ATP-binding cassette, sub-family F, member 3 (RHTO_01796), Rhodotorula toruloides

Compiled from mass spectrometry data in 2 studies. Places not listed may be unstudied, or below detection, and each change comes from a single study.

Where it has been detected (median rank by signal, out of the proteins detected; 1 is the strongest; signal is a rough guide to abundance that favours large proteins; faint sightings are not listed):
* cultured cells; no. 1200 of 3000 (2 studies, 1100 to 1200)

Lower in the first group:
* Rhodotorula toruloides cells grown on xylose in batch bioreactors; 120 h stationary phase vs 48 h exponential phase: 1.7-fold (n=3)
* Rhodotorula toruloides cells grown on xylose in batch bioreactors; 168 h late stationary phase vs 48 h exponential phase: 1.5-fold (n=3)